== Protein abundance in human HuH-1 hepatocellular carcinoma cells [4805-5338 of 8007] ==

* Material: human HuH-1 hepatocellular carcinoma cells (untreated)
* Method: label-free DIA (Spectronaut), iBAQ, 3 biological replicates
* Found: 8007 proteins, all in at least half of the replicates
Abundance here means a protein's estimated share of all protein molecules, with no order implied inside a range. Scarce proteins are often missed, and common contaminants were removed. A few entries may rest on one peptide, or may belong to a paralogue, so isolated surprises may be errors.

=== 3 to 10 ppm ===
* ABCC1
* ABHD5
* ACOT8
* ACTL8
* ADH1B
* ADIRF
* AFF4
* AFTPH
* AGO1
* AGPAT1
* ALAS1
* ALKBH2
* ALKBH6
* AMACR
* AMT
* ANAPC2
* ANGPTL3
* ANKMY2
* ANKRD17
* ANKRD46
* ANKS1A
* ANKS4B
* AP1S2
* APH1A
* APIP
* APP
* APPL2
* ARAP1
* ARHGAP18
* ARHGEF40
* ARID3B
* ARLN
* ARSA
* ARV1
* ASAP1
* AVL9
* BABAM1
* BAD
* BCAP29
* BCR
* BIN3
* BIRC5
* BIRC6
* BLOC1S5
* BMI1
* BRAP
* BRAT1
* BRD2
* C1orf198
* C1orf43
* C1orf50
* C2CD5
* C4orf36
* C5orf22
* CACTIN
* CADPS2
* CAMK1D
* CASTOR2
* CCDC167
* CCNYL1
* CD320
* CD81
* CDAN1
* CDC42BPB
* CDC6
* CDK12
* CDK8
* CDS2
* CDYL
* CENPB
* CENPF
* CEP41
* CEP44
* CFAP410
* CHCHD4
* CHML
* CHURC1
* CIZ1
* CLCN7
* CLDN4
* CLK3
* CNNM3
* CNOT11
* CNOT8
* COQ7
* COX11
* COX17
* COX19
* CREBBP
* CRTC1
* CRYM
* CRYZL1
* CTDNEP1
* CTSE
* CTTNBP2NL
* CUX1
* CXXC1
* CYB5R2
* DAGLB
* DCAKD
* DDA1
* DDX31
* DDX55
* DIAPH2
* DNAH8
* DNAJB2
* DNAJC5
* DNAJC6
* DNTTIP1
* DPAGT1
* DTWD2
* DUS1L
* DUSP11
* DVL2
* DVL3
* DXO
* EAF1
* EFNB1
* EHBP1
* EHMT2
* ELF3
* ELMO2
* ELP6
* EML1
* EML3
* ENPP1
* EPB41L3
* EPB41L5
* EPHB4
* EPN2
* ERF
* ERI3
* EXT2
* EYA3
* EZH2
* F8A1
* FAIM
* FAM83D
* FAM8A1
* FARP2
* FBLN1
* FBP1
* FBXO11
* FBXO21
* FCGRT
* FCHSD2
* FGD4
* FHL3
* FIGNL1
* FLRT3
* FPGT
* FRMD8
* FUCA1
* GALNT4
* GAP43
* GATA4
* GET1
* GGA3
* GLCCI1
* GLMP
* GLRX2
* GOLGA1
* GOLGA3
* GTF2H1
* GTPBP3
* GTSE1
* HACL1
* HAO1
* HAUS5
* HDAC3
* HDAC6
* HDAC7
* HNRNPCL1
* HOMER1
* HPS5
* HS6ST2
* HSCB
* HSP90AA5P
* HSPA13
* IDNK
* IFI30
* IFITM3
* INPP5K
* INTS11
* INTS14
* INTS5
* INTS7
* IP6K1
* IQGAP3
* IRF2
* ITGA2
* ITGA5
* ITGAE
* ITPR3
* ITPRID2
* ITSN1
* IVNS1ABP
* JMY
* JUNB
* JUP
* KAT8
* KATNB1
* KIAA1217
* KIF13B
* KIF1B
* KIF20A
* KIF3A
* KIF3B
* KLF16
* KMT2A
* KNL1
* KRTCAP2
* LENG9
* LIX1L
* LMF2
* LPCAT4
* LTN1
* M6PR
* MAEA
* MAGEA12
* MAN1A2
* MAP4K5
* MAPK10
* MAPK7
* MAPK9
* MAPKAP1
* MARS2
* MASTL
* MBNL2
* MCEE
* ME3
* MEA1
* MED16
* MED19
* MED24
* MED27
* MED31
* MED8
* MET
* METTL15
* METTL9
* MFN1
* MICAL3
* MIER1
* MINDY3
* MIOS
* MKLN1
* MLLT1
* MLYCD
* MMACHC
* MSH3
* MSI1
* MSRB2
* MSRB3
* MTFR1
* MTMR14
* MTO1
* MTR
* MTUS1
* MUL1
* MYO9B
* NAA38
* NADK
* NCAPD3
* NCAPG2
* NCK2
* NCOR1
* NDUFAF5
* NEDD1
* NEK6
* NFIA
* NFRKB
* NHSL1
* NIPSNAP2
* NLRX1
* NOL8
* NR2F6
* NRBF2
* NSMCE2
* NSMCE4A
* NSUN6
* NUBPL
* NUDT12
* NUDT4B
* NUMBL
* ORC3
* OSBPL11
* OSGEPL1
* OTUD5
* PALMD
* PARP14
* PARS2
* PCIF1
* PDSS2
* PEX19
* PFKFB2
* PGGT1B
* PGK2
* PGS1
* PHC3
* PHF8
* PHYH
* PIGG
* PIK3C3
* PIK3R1
* PIP4K2B
* PIP5K1A
* PKN1
* PLAAT3
* PLCD3
* PLEKHA7
* PLK1
* PLSCR3
* PLXNA1
* PMF1
* PNKD
* PNMA3
* PNPLA6
* POLR2J
* POLR3A
* POLR3B
* POLR3D
* POMK
* POP5
* PPP1R12C
* PPP1R13L
* PPP1R21
* PPP3R1
* PPP4R3A
* PPP6R2
* PPT2
* PRKCA
* PRNP
* PRPF18
* PRRC2B
* PTAR1
* PTEN
* PTGFRN
* PTPN9
* PUS3
* PUS7L
* RAB11FIP4
* RABEP2
* RABGEF1
* RAD1
* RALBP1
* RANBP10
* RANBP9
* RAPH1
* RASA1
* RASAL2
* RASSF3
* RB1
* RBBP6
* RBIS
* RBM45
* RBMS2
* RBMY1B
* RBPJ
* RCCD1
* RCE1
* REEP4
* REL
* RETREG2
* RFFL
* RFTN1
* RFX1
* RHBDD2
* RIN1
* RIOK2
* RIOX1
* RMI2
* RMND1
* RNASET2
* RNF115
* RNF31
* RP9
* RPAIN
* RPS6KA5
* RPTOR
* RSBN1L
* RSF1
* SAMD1
* SAP130
* SAP30
* SARDH
* SCAF1
* SCML2
* SCNM1
* SDC2
* SELENOO
* SERPINF1
* SESTD1
* SFT2D3
* SFXN4
* SGK2
* SH3BP1
* SHROOM1
* SIRPA
* SIRT2
* SKP2
* SLC12A4
* SLC16A7
* SLC1A4
* SLC25A19
* SLC27A3
* SLC29A3
* SLC35A2
* SLC39A3
* SLC7A6
* SLC7A6OS
* SLU7
* SMAGP
* SMARCAL1
* SMARCD3
* SMG5
* SMG7
* SMYD2
* SP3
* SPINK1
* SRBD1
* ST6GAL1
* STAG1
* STARD3NL
* STAT2
* STAT5A
* STAT6
* STEAP3
* STK3
* STK39
* STX10
* STYX
* SUGCT
* SUMO3
* SUPT7L
* SYNJ1
* SYNPO
* TACC1
* TADA1
* TADA2B
* TADA3
* TAF10
* TAF2
* TAF8
* TAF9B
* TAGLN3
* TANC1
* TAP2
* TASOR
* TBC1D23
* TBC1D24
* TCF12
* TCP11L1
* TDRD3
* TEAD1
* TGS1
* THNSL1
* TIMELESS
* TIMM10B
* TIMM8A
* TIMM8B
* TJAP1
* TLE3
* TM7SF2
* TMEM176B
* TMEM201
* TMEM254
* TMEM263
* TMEM38B
* TMEM87A
* TMPPE
* TMX4
* TNS1
* TOP3A
* TOP3B
* TPGS1
* TRAPPC6A
* TRIM33
* TRIM41
* TRIM5
* TRIM71
* TRMT1L
* TRRAP
* TSC22D1
* TSEN2
* TSEN54
* TSPAN13
* TSR3
* TTC19
* TTI2
* TTL
* TXNL4B
* UBAP1
* UBE2D3
* UBE2F
* UBP1
* UBR2
* UBTD1
* UQCC4
* UQCC6
* URB1
* USF1
* USP28
* USP48
* UTRN
* VAMP5
* VGLL4
* VHL
* VKORC1
* VPS13A
* VPS37A
* VTI1A
* WBP4
* WDR37
* WDR76
* WDR81
* WLS
* XRN1
* ZC3H13
* ZC3H8
* ZCCHC9
* ZDHHC3
* ZFAND2B
* ZFTRAF1
* ZMYND8
* ZNF24
* ZNF330
* ZNF346
* ZNF384
* ZNF511
* ZNF512B
* ZNF579
* ZNRF2
* ZWINT